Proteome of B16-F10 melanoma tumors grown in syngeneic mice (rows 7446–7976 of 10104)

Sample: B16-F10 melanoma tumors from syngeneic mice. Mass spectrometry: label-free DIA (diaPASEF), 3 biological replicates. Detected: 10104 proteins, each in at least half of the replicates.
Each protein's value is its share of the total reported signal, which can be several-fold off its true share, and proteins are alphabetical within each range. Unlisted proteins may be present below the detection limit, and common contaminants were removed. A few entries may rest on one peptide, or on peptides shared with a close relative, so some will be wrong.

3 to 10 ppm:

| gene name | name |
| --- | --- |
| Abca5 | Cholesterol transporter ABCA5 |
| Abhd11 | sn-1-specific diacylglycerol lipase ABHD11 |
| Abl2 | Tyrosine-protein kinase ABL2 |
| Abtb2 | Ankyrin repeat and BTB/POZ domain-containing protein 2 |
| Acvr2a | Activin receptor type-2A |
| Adamts4 | A disintegrin and metalloproteinase with thrombospondin motifs 4 |
| Adarb1 | Double-stranded RNA-specific editase 1 |
| Adh1 | Alcohol dehydrogenase 1 |
| Adh7 | All-trans-retinol dehydrogenase [NAD(+)] ADH7 |
| Adra2a | Alpha-2A adrenergic receptor |
| Afap1l1 | Actin filament-associated protein 1-like 1 |
| Aff4 | AF4/FMR2 family member 4 |
| Ahdc1 | Transcription factor Gibbin |
| Airim | AFG2-interacting ribosome maturation factor |
| Ak6 | Adenylate kinase isoenzyme 6 |
| Akr1c13 | Aldo-keto reductase family 1 member C13 |
| Aktip | AKT-interacting protein |
| Aldh3b2 | Aldehyde dehydrogenase family 3 member B2 |
| Alkbh2 | DNA oxidative demethylase ALKBH2 |
| Alox15 | Polyunsaturated fatty acid lipoxygenase ALOX15 |
| Ammecr1 | Nuclear protein AMMECR1 |
| Amz2 | Archaemetzincin-2 |
| Ankh | Mineralization regulator ANKH |
| Ankrd10 | Ankyrin repeat domain-containing protein 10 |
| Ankrd27 | Ankyrin repeat domain-containing protein 27 |
| Ankrd39 | Ankyrin repeat domain-containing protein 39 |
| Ankrd44 | Serine/threonine-protein phosphatase 6 regulatory ankyrin repeat subunit B |
| Ap3m2 | AP-3 complex subunit mu-2 |
| Apbb1ip | Amyloid beta A4 precursor protein-binding family B member 1-interacting protein |
| Arhgap12 | Rho GTPase-activating protein 12 |
| Arhgap21 | Rho GTPase-activating protein 21 |
| Arhgap25 | Rho GTPase-activating protein 25 |
| Arhgap31 | Rho GTPase-activating protein 31 |
| Arhgap45 | Rho GTPase-activating protein 45 |
| Arhgef18 | Rho guanine nucleotide exchange factor 18 |
| Arhgef40 | Rho guanine nucleotide exchange factor 40 |
| Asb6 | Ankyrin repeat and SOCS box protein 6 |
| Atg13 | Autophagy-related protein 13 |
| Atg4d | Cysteine protease ATG4D |
| Atp2b2 | Plasma membrane calcium-transporting ATPase 2 |
| Atrnl1 | Attractin-like protein 1 |
| Avil | Advillin |
| Azi2 | 5-azacytidine-induced protein 2 |
| B1ARW8 | Uncharacterized protein C1orf122 homolog |
| B4galnt1 | Beta-1,4 N-acetylgalactosaminyltransferase 1 |
| Bace1 | Beta-secretase 1 |
| Baiap2l1 | BAR/IMD domain-containing adapter protein 2-like 1 |
| Bbs1 | BBSome complex member BBS1 |
| Bbs2 | BBSome complex member BBS2 |
| Bbs4 | BBSome complex member BBS4 |
| Bche | Cholinesterase |
| Bcl9l | B-cell CLL/lymphoma 9-like protein |
| Bin2 | Bridging integrator 2 |
| Btbd1 | BTB/POZ domain-containing protein 1 |
| Btbd9 | BTB/POZ domain-containing protein 9 |
| Bud23 | 18S rRNA (guanine-N(7))-methyltransferase |
| C1rl | Complement C1r subcomponent-like protein |
| C2cd3 | C2 domain-containing protein 3 |
| Calcrl | Calcitonin gene-related peptide type 1 receptor |
| Calhm2 | Calcium homeostasis modulator protein 2 |
| Camkk2 | Calcium/calmodulin-dependent protein kinase kinase 2 |
| Card14 | Caspase recruitment domain-containing protein 14 |
| Caskin2 | Caskin-2 |
| Cbfa2t2 | Protein CBFA2T2 |
| Cblb | E3 ubiquitin-protein ligase CBL-B |
| Cbx4 | E3 SUMO-protein ligase CBX4 |
| Ccdc102a | Coiled-coil domain-containing protein 102A |
| Ccdc126 | Coiled-coil domain-containing protein 126 |
| Ccdc85c | Coiled-coil domain-containing protein 85C |
| Ccl8 | C-C motif chemokine 8 |
| Ccn2 | CCN family member 2 |
| Ccnb2 | G2/mitotic-specific cyclin-B2 |
| Cd177 | CD177 antigen |
| Cd300ld3 | CMRF35-like molecule 3 |
| Cdc42ep4 | Cdc42 effector protein 4 |
| Cdca5 | Sororin |
| Cdyl2 | Chromodomain Y-like protein 2 |
| Cenpp | Centromere protein P |
| Cep20 | Centrosomal protein 20 |
| Cep250 | Centrosome-associated protein CEP250 |
| Cep44 | Centrosomal protein of 44 kDa |
| Cfap298 | Cilia- and flagella-associated protein 298 |
| Cgn | Cingulin |
| Chchd7 | Coiled-coil-helix-coiled-coil-helix domain-containing protein 7 |
| Chml | Rab proteins geranylgeranyltransferase component A 2 |
| Ciao2a | Cytosolic iron-sulfur assembly component 2A |
| Clca3a1 | Calcium-activated chloride channel regulator 3A-1 |
| Cldn5 | Claudin-5 |
| Cln3 | Battenin |
| Cmtm6 | CKLF-like MARVEL transmembrane domain-containing protein 6 |
| Coa6 | Cytochrome c oxidase assembly factor 6 homolog |
| Colec12 | Collectin-12 |
| Cop1 | E3 ubiquitin-protein ligase COP1 |
| Cox18 | Cytochrome c oxidase assembly protein COX18, mitochondrial |
| Cpn1 | Carboxypeptidase N catalytic chain |
| Cpt1c | Palmitoyl thioesterase CPT1C |
| Cpxm1 | Probable carboxypeptidase X1 |
| Crlf1 | Cytokine receptor-like factor 1 |
| Crppa | D-ribitol-5-phosphate cytidylyltransferase |
| Crtc3 | CREB-regulated transcription coactivator 3 |
| Cry1 | Cryptochrome-1 |
| Csf1r | Macrophage colony-stimulating factor 1 receptor |
| Csf2ra | Granulocyte-macrophage colony-stimulating factor receptor subunit alpha |
| Custos | Protein CUSTOS |
| Cygb | Cytoglobin |
| Cyp2u1 | Cytochrome P450 2U1 |
| Cyp4b1 | Cytochrome P450 4B1 |
| Cyp4f3 | Cytochrome P450 4F3 |
| D2hgdh | D-2-hydroxyglutarate dehydrogenase, mitochondrial |
| Daxx | Death domain-associated protein 6 |
| Dcaf6 | DDB1- and CUL4-associated factor 6 |
| Dcun1d2 | DCN1-like protein 2 |
| Dennd1a | DENN domain-containing protein 1A |
| Dennd1b | DENN domain-containing protein 1B |
| Dennd5b | DENN domain-containing protein 5B |
| Dgka | Diacylglycerol kinase alpha |
| Dhx40 | Probable ATP-dependent RNA helicase DHX40 |
| Dis3l | DIS3-like exonuclease 1 |
| Dmrta2 | Doublesex- and mab-3-related transcription factor A2 |
| Dnajb9 | DnaJ homolog subfamily B member 9 |
| Dock8 | Dedicator of cytokinesis protein 8 |
| Dpy19l3 | Protein C-mannosyl-transferase DPY19L3 |
| Dus1l | tRNA-dihydrouridine(16/17) synthase [NAD(P)(+)]-like |
| Dvl1 | Segment polarity protein dishevelled homolog DVL-1 |
| Eaf1 | ELL-associated factor 1 |
| Eapp | E2F-associated phosphoprotein |
| Efnb1 | Ephrin-B1 |
| Eif1ad | Probable RNA-binding protein EIF1AD |
| Endov | Endonuclease V |
| Enpp2 | Autotaxin |
| Enpp3 | Ectonucleotide pyrophosphatase/phosphodiesterase family member 3 |
| Epc1 | Enhancer of polycomb homolog 1 |
| Epha2 | Ephrin type-A receptor 2 |
| Ephx2 | Bifunctional epoxide hydrolase 2 |
| Espl1 | Separin |
| Espn | Espin |
| Esrra | Steroid hormone receptor ERR1 |
| Etfbkmt | Electron transfer flavoprotein beta subunit lysine methyltransferase |
| Eva1b | Protein eva-1 homolog B |
| Eya1 | Protein phosphatase EYA1 |
| F9 | Coagulation factor IX |
| Faap100 | Fanconi anemia core complex-associated protein 100 |
| Fabp9 | Fatty acid-binding protein 9 |
| Fam120b | Constitutive coactivator of peroxisome proliferator-activated receptor gamma |
| Fam76a | Protein FAM76A |
| Fap | Prolyl endopeptidase FAP |
| Fbrs | Probable fibrosin-1 |
| Fbxl17 | F-box/LRR-repeat protein 17 |
| Fbxl2 | F-box/LRR-repeat protein 2 |
| Fgfr4 | Fibroblast growth factor receptor 4 |
| Firrm | FIGNL1-interacting regulator of recombination and mitosis |
| Fkbp6 | Inactive peptidyl-prolyl cis-trans isomerase FKBP6 |
| Fkbpl | FK506-binding protein-like |
| Flt1 | Vascular endothelial growth factor receptor 1 |
| Flywch1 | FLYWCH-type zinc finger-containing protein 1 |
| Fmc1 | Protein FMC1 homolog |
| Fmnl1 | Formin-like protein 1 |
| Fmo1 | Flavin-containing monooxygenase 1 |
| Fndc3c1 | Fibronectin type III domain containing protein 3C1 |
| Fos | Protein c-Fos |
| Fosl2 | Fos-related antigen 2 |
| Foxj2 | Forkhead box protein J2 |
| Frmd3 | FERM domain-containing protein 3 |
| Frs2 | Fibroblast growth factor receptor substrate 2 |
| Fsaf1 | 40S small subunit processome assembly factor 1 |
| Galt | Galactose-1-phosphate uridylyltransferase |
| Gas2l3 | GAS2-like protein 3 |
| Gask1b | Golgi-associated kinase 1B |
| Gcnt1 | Beta-1,3-galactosyl-O-glycosyl-glycoprotein beta-1,6-N-acetylglucosaminyltransferase |
| Gfod2 | Glucose-fructose oxidoreductase domain-containing protein 2 |
| Ggact | Gamma-glutamylaminecyclotransferase |
| Ggnbp2 | Gametogenetin-binding protein 2 |
| Gid4 | Glucose-induced degradation protein 4 homolog |
| Gjb2 | Gap junction beta-2 protein |
| Glcci1 | Glucocorticoid-induced transcript 1 protein |
| Gon7 | EKC/KEOPS complex subunit GON7 |
| Gps2 | G protein pathway suppressor 2 |
| Gpt | Alanine aminotransferase 1 |
| Gsdme | Gasdermin-E |
| Gskip | GSK3B-interacting protein |
| Gstt3 | Glutathione S-transferase theta-3 |
| Gtpbp3 | 5-taurinomethyluridine-[tRNA] synthase subunit GTPB3, mitochondrial |
| Gtse1 | G2 and S phase-expressed protein 1 |
| Gzmg | Granzyme G |
| H2-DMa | Class II histocompatibility antigen, M alpha chain |
| H2-L | H-2 class I histocompatibility antigen, L-D alpha chain |
| H2-T23 | H-2 class I histocompatibility antigen, D-37 alpha chain |
| Hdhd3 | Haloacid dehalogenase-like hydrolase domain-containing protein 3 |
| Herc6 | E3 ISG15--protein ligase Herc6 |
| Hhipl1 | HHIP-like protein 1 |
| Hjurp | Holliday junction recognition protein |
| Hmgn2 | Non-histone chromosomal protein HMG-17 |
| Hps1 | BLOC-3 complex member HPS1 |
| Hsd3b7 | 3 beta-hydroxysteroid dehydrogenase type 7 |
| Hspb8 | Heat shock protein beta-8 |
| Ice1 | Little elongation complex subunit 1 |
| Ice2 | Little elongation complex subunit 2 |
| Ifi205a | Interferon-activable protein 205-A |
| Ift122 | Intraflagellar transport protein 122 homolog |
| Ift172 | Intraflagellar transport protein 172 homolog |
| Ift56 | Intraflagellar transport protein 56 |
| Ift81 | Intraflagellar transport protein 81 homolog |
| Igf2bp1 | Insulin-like growth factor 2 mRNA-binding protein 1 |
| Igfbp4 | Insulin-like growth factor-binding protein 4 |
| Ikzf1 | DNA-binding protein Ikaros |
| Il16 | Pro-interleukin-16 |
| Ing2 | Inhibitor of growth protein 2 |
| Ing4 | Inhibitor of growth protein 4 |
| Ino80b | INO80 complex subunit B |
| Inpp4b | Type II inositol 3,4-bisphosphate 4-phosphatase |
| Iqce | IQ domain-containing protein E |
| Irak1 | Interleukin-1 receptor-associated kinase 1 |
| Isg20 | Interferon-stimulated gene 20 kDa protein |
| Itgax | Integrin alpha-X |
| Itih5 | Inter-alpha-trypsin inhibitor heavy chain H5 |
| Itpk1 | Inositol-tetrakisphosphate 1-kinase |
| Junb | Transcription factor JunB |
| Kat6a | Histone acetyltransferase KAT6A |
| Katnal1 | Katanin p60 ATPase-containing subunit A-like 1 |
| Kcnn4 | Intermediate conductance calcium-activated potassium channel protein 4 |
| Kdm4c | Lysine-specific demethylase 4C |
| Kdm5b | Lysine-specific demethylase 5B |
| Kdm6a | Lysine-specific demethylase 6A |
| Kif14 | Kinesin-like protein KIF14 |
| Kif20b | Kinesin-like protein KIF20B |
| Klhl18 | Kelch-like protein 18 |
| Klhl20 | Kelch-like protein 20 |
| Klhl30 | Kelch-like protein 30 |
| Krt20 | Keratin, type I cytoskeletal 20 |
| Lats1 | Serine/threonine-protein kinase LATS1 |
| Lcat | Phosphatidylcholine-sterol acyltransferase |
| Ldb1 | LIM domain-binding protein 1 |
| Ldlrap1 | Low density lipoprotein receptor adapter protein 1 |
| Leng1 | Leukocyte receptor cluster member 1 homolog |
| Lhfpl2 | LHFPL tetraspan subfamily member 2 protein |
| Lifr | Leukemia inhibitory factor receptor |
| Lin54 | Protein lin-54 homolog |
| Lin9 | Protein lin-9 homolog |
| Lipt1 | Lipoyl amidotransferase LIPT1, mitochondrial |
| Lipt2 | Octanoyl-[acyl-carrier-protein]:protein N-octanoyltransferase LIPT2, mitochondrial |
| Llgl2 | LLGL scribble cell polarity complex component 2 |
| Lmbr1 | Limb region 1 protein |
| Lmtk3 | Serine/threonine-protein kinase LMTK3 |
| Lrp5 | Low-density lipoprotein receptor-related protein 5 |
| Lrrcc1 | Leucine-rich repeat and coiled-coil domain-containing protein 1 |
| Lrsam1 | E3 ubiquitin-protein ligase LRSAM1 |
| Ltc4s | Leukotriene C4 synthase |
| Ly6c1 | Lymphocyte antigen 6C1 |
| Ly6d | Lymphocyte antigen 6D |
| Madd | MAP kinase-activating death domain protein |
| Map7 | Ensconsin |
| Mapk12 | Mitogen-activated protein kinase 12 |
| Mapre3 | Microtubule-associated protein RP/EB family member 3 |
| Masp1 | Mannan-binding lectin serine protease 1 |
| Masp2 | Mannan-binding lectin serine protease 2 |
| Matcap1 | Microtubule-associated tyrosine carboxypeptidase 1 |
| Mboat1 | Membrane-bound glycerophospholipid O-acyltransferase 1 |
| Mcrip2 | MAPK regulated corepressor interacting protein 2 |
| Mecom | Histone-lysine N-methyltransferase MECOM |
| Med28 | Mediator of RNA polymerase II transcription subunit 28 |
| Med31 | Mediator of RNA polymerase II transcription subunit 31 |
| Megf6 | Multiple epidermal growth factor-like domains protein 6 |
| Meis1 | Homeobox protein Meis1 |
| Mettl2 | tRNA N(3)-cytidine methyltransferase METTL2 |
| Mettl6 | tRNA N(3)-cytidine methyltransferase METTL6 |
| Mfsd14b | Hippocampus abundant transcript-like protein 1 |
| Midn | Midnolin |
| Mink1 | Misshapen-like kinase 1 |
| Mme | Neprilysin |
| Mmp9 | Matrix metalloproteinase-9 |
| Mpig6b | Megakaryocyte and platelet inhibitory receptor G6b |
| Mpp7 | MAGUK p55 subfamily member 7 |
| Mr1 | Major histocompatibility complex class I-related protein 1 |
| Mras | Ras-related protein M-Ras |
| Mrgpre | Mas-related G-protein coupled receptor member E |
| Mrm2 | rRNA methyltransferase 2, mitochondrial |
| Msantd2 | Myb/SANT-like DNA-binding domain-containing protein 2 |
| Msi1 | RNA-binding protein Musashi homolog 1 |
| Mst1 | Hepatocyte growth factor-like protein |
| Mthfsd | Methenyltetrahydrofolate synthase domain-containing protein |
| Mtm1 | Myotubularin |
| Mtmr12 | Myotubularin-related protein 12 |
| Mvk | Mevalonate kinase |
| Myh8 | Myosin-8 |
| N4bp3 | NEDD4-binding protein 3 |
| Nadsyn1 | Glutamine-dependent NAD(+) synthetase |
| Naf1 | H/ACA ribonucleoprotein complex non-core subunit NAF1 |
| Nat8f5 | Probable N-acetyltransferase family 8 member 5 |
| Nav3 | Neuron navigator 3 |
| Nbea | Neurobeachin |
| Ncf1 | Neutrophil cytosol factor 1 |
| Nckap1l | Nck-associated protein 1-like |
| Ncoa1 | Nuclear receptor coactivator 1 |
| Ndel1 | Nuclear distribution protein nudE-like 1 |
| Ndufaf8 | NADH dehydrogenase [ubiquinone] 1 alpha subcomplex assembly factor 8 |
| Neil2 | Endonuclease 8-like 2 |
| Nek6 | Serine/threonine-protein kinase Nek6 |
| Nemp2 | Nuclear envelope integral membrane protein 2 |
| Nfat5 | Nuclear factor of activated T-cells 5 |
| Nfatc3 | Nuclear factor of activated T-cells, cytoplasmic 3 |
| Nhsl1 | NHS-like protein 1 |
| Nlrp3 | NACHT, LRR and PYD domains-containing protein 3 |
| Nnmt | Nicotinamide N-methyltransferase |
| Nol4l | Nucleolar protein 4-like |
| Nostrin | Nostrin |
| Nr2c1 | Nuclear receptor subfamily 2 group C member 1 |
| Nr2f6 | Nuclear receptor subfamily 2 group F member 6 |
| Nsmaf | Protein FAN |
| Ntaq1 | Protein N-terminal glutamine amidohydrolase |
| Nudt1 | Oxidized purine nucleoside triphosphate hydrolase |
| Nudt17 | m7GpppN-mRNA hydrolase NUDT17 |
| Nuf2 | Kinetochore protein Nuf2 |
| Oasl1 | 2'-5'-oligoadenylate synthase-like protein 1 |
| Oca2 | P protein |
| Olfm4 | Olfactomedin-4 |
| Osbp2 | Oxysterol-binding protein 2 |
| Osbpl2 | Oxysterol-binding protein-related protein 2 |
| Osbpl3 | Oxysterol-binding protein-related protein 3 |
| Osbpl6 | Oxysterol-binding protein-related protein 6 |
| P01878 | Ig alpha chain C region |
| Pacs2 | Phosphofurin acidic cluster sorting protein 2 |
| Palmd | Palmdelphin |
| Pan3 | PAN2-PAN3 deadenylation complex subunit Pan3 |
| Papln | Papilin |
| Pard6g | Partitioning defective 6 homolog gamma |
| Parp10 | Protein mono-ADP-ribosyltransferase PARP10 |
| Paxip1 | PAX-interacting protein 1 |
| Pcdh19 | Protocadherin-19 |
| Pcdhga4 | Protocadherin gamma-A4 |
| Pcnp | PEST proteolytic signal-containing nuclear protein |
| Pdcd7 | Programmed cell death protein 7 |
| Pdk2 | [Pyruvate dehydrogenase (acetyl-transferring)] kinase isozyme 2, mitochondrial |
| Pgk2 | Phosphoglycerate kinase 2 |
| Pglyrp2 | N-acetylmuramoyl-L-alanine amidase |
| Pgm5 | Phosphoglucomutase-like protein 5 |
| Phactr1 | Phosphatase and actin regulator 1 |
| Phc1 | Polyhomeotic-like protein 1 |
| Phf23 | PHD finger protein 23 |
| Pigm | GPI alpha-1,4-mannosyltransferase I, catalytic subunit |
| Pik3cb | Phosphatidylinositol 4,5-bisphosphate 3-kinase catalytic subunit beta isoform |
| Pik3cg | Phosphatidylinositol 4,5-bisphosphate 3-kinase catalytic subunit gamma isoform |
| Pithd1 | PITH domain-containing protein 1 |
| Pklr | Pyruvate kinase PKLR |
| Pkp2 | Plakophilin-2 |
| Pla2g7 | Platelet-activating factor acetylhydrolase |
| Plat | Tissue-type plasminogen activator |
| Pld2 | Phospholipase D2 |
| Pld4 | 5'-3' exonuclease PLD4 |
| Plekha3 | Pleckstrin homology domain-containing family A member 3 |
| Plekhf1 | Pleckstrin homology domain-containing family F member 1 |
| Plekhg3 | Pleckstrin homology domain-containing family G member 3 |
| Plekhg5 | Pleckstrin homology domain-containing family G member 5 |
| Plekhm1 | Pleckstrin homology domain-containing family M member 1 |
| Plekho1 | Pleckstrin homology domain-containing family O member 1 |
| Plk2 | Serine/threonine-protein kinase PLK2 |
| Plxdc2 | Plexin domain-containing protein 2 |
| Pnpla2 | Patatin-like phospholipase domain-containing protein 2 |
| Polk | DNA polymerase kappa |
| Ppm1d | Protein phosphatase 1D |
| Ppp1r13b | Apoptosis-stimulating of p53 protein 1 |
| Ppp1r14b | Protein phosphatase 1 regulatory subunit 14B |
| Ppp1r2 | Protein phosphatase inhibitor 2 |
| Ppp1r35 | Protein phosphatase 1 regulatory subunit 35 |
| Prelid2 | PRELI domain-containing protein 2 |
| Prickle2 | Prickle-like protein 2 |
| Prkd1 | Serine/threonine-protein kinase D1 |
| Prkd3 | Serine/threonine-protein kinase D3 |
| Prkx | cAMP-dependent protein kinase catalytic subunit PRKX |
| Procr | Endothelial protein C receptor |
| Prr14 | Proline-rich protein 14 |
| Prtn3 | Myeloblastin |
| Prune2 | Protein prune homolog 2 |
| Prxl2b | Prostamide/prostaglandin F synthase |
| Psmc3ip | Homologous-pairing protein 2 homolog |
| Psmg3 | Proteasome assembly chaperone 3 |
| Ptges | Prostaglandin E synthase |
| Ptk2b | Protein-tyrosine kinase 2-beta |
| Ptov1 | Prostate tumor-overexpressed gene 1 protein homolog |
| Ptprk | Receptor-type tyrosine-protein phosphatase kappa |
| Pyhin1 | Pyrin and HIN domain-containing protein 1 |
| Pyroxd1 | Pyridine nucleotide-disulfide oxidoreductase domain-containing protein 1 |
| Q922M7 | Ashwin |
| Rab11fip5 | Rab11 family-interacting protein 5 |
| Rab3il1 | Guanine nucleotide exchange factor for Rab-3A |
| Rab3ip | Rab-3A-interacting protein |
| Rad51 | DNA repair protein RAD51 homolog 1 |
| Raet1e | Retinoic acid early-inducible protein 1-epsilon |
| Rasa2 | Ras GTPase-activating protein 2 |
| Rassf1 | Ras association domain-containing protein 1 |
| Rdh12 | Retinol dehydrogenase 12 |
| Rell1 | RELT-like protein 1 |
| Rgs10 | Regulator of G-protein signaling 10 |
| Ripor2 | Rho family-interacting cell polarization regulator 2 |
| Rlim | E3 ubiquitin-protein ligase RLIM |
| Rnase4 | Ribonuclease 4 |
| Rnf128 | E3 ubiquitin-protein ligase RNF128 |
| Rnf141 | RING finger protein 141 |
| Rnf25 | E3 ubiquitin-protein ligase RNF25 |
| Rpe | Ribulose-phosphate 3-epimerase |
| Rpp21 | Ribonuclease P protein subunit p21 |
| Rpusd2 | Pseudouridylate synthase RPUSD2 |
| Rpusd3 | Mitochondrial mRNA pseudouridine synthase Rpusd3 |
| Rtf2 | Replication termination factor 2 |
| Runx1 | Runt-related transcription factor 1 |
| S1pr1 | Sphingosine 1-phosphate receptor 1 |
| Samd1 | Sterile alpha motif domain-containing protein 1 |
| Samd4a | Protein Smaug homolog 1 |
| Sash1 | SAM and SH3 domain-containing protein 1 |
| Saysd1 | SAYSvFN domain-containing protein 1 |
| Scai | Protein SCAI |
| Sec14l2 | SEC14-like protein 2 |
| Secisbp2l | Selenocysteine insertion sequence-binding protein 2-like |
| Sema3a | Semaphorin-3A |
| Sgms1 | Phosphatidylcholine:ceramide cholinephosphotransferase 1 |
| Sgo2a | Shugoshin 2A |
| Sh3pxd2a | SH3 and PX domain-containing protein 2A |
| Sh3tc2 | SH3 domain and tetratricopeptide repeat-containing protein 2 |
| Sharpin | Sharpin |
| Shisa4 | Protein shisa-4 |
| Sirt4 | NAD-dependent protein lipoamidase sirtuin-4, mitochondrial |
| Sirt7 | NAD-dependent protein deacetylase sirtuin-7 |
| Ski | Ski oncogene |
| Slc25a23 | Mitochondrial adenyl nucleotide antiporter SLC25A23 |
| Slc25a37 | Mitoferrin-1 |
| Slc25a45 | Solute carrier family 25 member 45 |
| Slc26a2 | Sulfate transporter |
| Slc29a2 | Equilibrative nucleoside transporter 2 |
| Slc35d1 | Nucleotide sugar transporter SLC35D1 |
| Slc39a3 | Zinc transporter ZIP3 |
| Slc66a1 | Lysosomal amino acid transporter 1 homolog |
| Slc7a11 | Cystine/glutamate transporter |
| Slc7a7 | Y+L amino acid transporter 1 |
| Smim1 | Small integral membrane protein 1 |
| Smpd3 | Sphingomyelin phosphodiesterase 3 |
| Smtn | Smoothelin |
| Smug1 | Single-strand selective monofunctional uracil DNA glycosylase |
| Snx24 | Sorting nexin-24 |
| Sod3 | Extracellular superoxide dismutase [Cu-Zn] |
| Sos2 | Son of sevenless homolog 2 |
| Sp110 | Sp110 nuclear body protein |
| Spc25 | Kinetochore protein Spc25 |
| Spidr | DNA repair-scaffolding protein |
| Spindoc | Spindlin interactor and repressor of chromatin-binding protein |
| Spred1 | Sprouty-related, EVH1 domain-containing protein 1 |
| Sra1 | Steroid receptor RNA activator 1 |
| Ss18 | Protein SSXT |
| Ssh1 | Protein phosphatase Slingshot homolog 1 |
| St14 | Suppressor of tumorigenicity 14 protein homolog |
| Steap2 | Metalloreductase STEAP2 |
| Suox | Sulfite oxidase, mitochondrial |
| Susd2 | Sushi domain-containing protein 2 |
| Syde1 | Rho GTPase-activating protein SYDE1 |
| Syk | Tyrosine-protein kinase SYK |
| Tab2 | TGF-beta-activated kinase 1 and MAP3K7-binding protein 2 |
| Tab3 | TGF-beta-activated kinase 1 and MAP3K7-binding protein 3 |
| Tacc2 | Transforming acidic coiled-coil-containing protein 2 |
| Tank | TRAF family member-associated NF-kappa-B activator |
| Tbc1d25 | TBC1 domain family member 25 |
| Tbc1d31 | TBC1 domain family member 31 |
| Tbc1d7 | TBC1 domain family member 7 |
| Tbp | TATA-box-binding protein |
| Tbx4 | T-box transcription factor TBX4 |
| Tcaf2 | TRPM8 channel-associated factor 2 |
| Tceanc2 | Transcription elongation factor A N-terminal and central domain-containing protein 2 |
| Tcf20 | Transcription factor 20 |
| Tcp11l2 | T-complex protein 11-like protein 2 |
| Tent2 | Poly(A) RNA polymerase GLD2 |
| Tesk1 | Dual specificity testis-specific protein kinase 1 |
| Tgfb1i1 | Transforming growth factor beta-1-induced transcript 1 protein |
| Tgs1 | Trimethylguanosine synthase |
| Thbs2 | Thrombospondin-2 |
| Themis2 | Protein THEMIS2 |
| Timp1 | Metalloproteinase inhibitor 1 |
| Tle5 | TLE family member 5 |
| Tlr2 | Toll-like receptor 2 |
| Tmem164 | Transmembrane protein 164 |
| Tmub2 | Transmembrane and ubiquitin-like domain-containing protein 2 |
| Tnfrsf1a | Tumor necrosis factor receptor superfamily member 1A |
| Tnfrsf23 | Tumor necrosis factor receptor superfamily member 23 |
| Tnfsf9 | Tumor necrosis factor ligand superfamily member 9 |
| Tnik | Traf2 and NCK-interacting protein kinase |
| Tnks | Poly [ADP-ribose] polymerase tankyrase-1 |
| Tnks2 | Poly [ADP-ribose] polymerase tankyrase-2 |
| Tns3 | Tensin-3 |
| Tpmt | Thiopurine S-methyltransferase |
| Traf3 | TNF receptor-associated factor 3 |
| Trak1 | Trafficking kinesin-binding protein 1 |
| Trdmt1 | tRNA (cytosine(38)-C(5))-methyltransferase |
| Trim16 | Tripartite motif-containing protein 16 |
| Trim2 | Tripartite motif-containing protein 2 |
| Trim35 | E3 ubiquitin-protein ligase TRIM35 |
| Trim47 | E3 ubiquitin-protein ligase TRIM47 |
| Trit1 | tRNA dimethylallyltransferase |
| Trpm7 | Transient receptor potential cation channel subfamily M member 7 |
| Trpv4 | Transient receptor potential cation channel subfamily V member 4 |
| Tspan7 | Tetraspanin-7 |
| Ttc8 | Tetratricopeptide repeat protein 8 |
| Ttf1 | Transcription termination factor 1 |
| Tti2 | TELO2-interacting protein 2 |
| Twsg1 | Twisted gastrulation protein homolog 1 |
| Ubap1 | Ubiquitin-associated protein 1 |
| Unc13d | Protein unc-13 homolog D |
| Uqcc6 | Ubiquinol-cytochrome c reductase complex assembly factor 6 |
| Uri1 | Unconventional prefoldin RPB5 interactor |
| Usp12 | Ubiquitin carboxyl-terminal hydrolase 12 |
| Usp42 | Ubiquitin carboxyl-terminal hydrolase 42 |
| Vcam1 | Vascular cell adhesion protein 1 |
| Vcpkmt | Protein N-lysine methyltransferase METTL21D |
| Vps9d1 | VPS9 domain-containing protein 1 |
| Xiap | E3 ubiquitin-protein ligase XIAP |
| Xylb | Xylulose kinase |
| Zbtb1 | Zinc finger and BTB domain-containing protein 1 |
| Zcchc24 | Zinc finger CCHC domain-containing protein 24 |
| Zcchc4 | rRNA N(6)-adenosine-methyltransferase ZCCHC4 |
| Zcrb1 | Zinc finger CCHC-type and RNA-binding motif-containing protein 1 |
| Zdhhc24 | Probable palmitoyltransferase ZDHHC24 |
| Zdhhc8 | Palmitoyltransferase ZDHHC8 |
| Zeb1 | Zinc finger E-box-binding homeobox 1 |
| Zfand1 | AN1-type zinc finger protein 1 |
| Zfp62 | Zinc finger protein 62 |
| Zfyve19 | Abscission/NoCut checkpoint regulator |
| Zkscan1 | Zinc finger protein with KRAB and SCAN domains 1 |
| Zmat3 | Zinc finger matrin-type protein 3 |
| Znf277 | Zinc finger protein 277 |
| Znf280c | Zinc finger protein 280C |
| Znf451 | E3 SUMO-protein ligase ZNF451 |
| Znf48 | Zinc finger protein 48 |
| Znf532 | Zinc finger protein 532 |
| Znf639 | Zinc finger protein 639 |
| Znrf2 | E3 ubiquitin-protein ligase ZNRF2 |
| Zrsr2 | U2 small nuclear ribonucleoprotein auxiliary factor 35 kDa subunit-related protein 2 |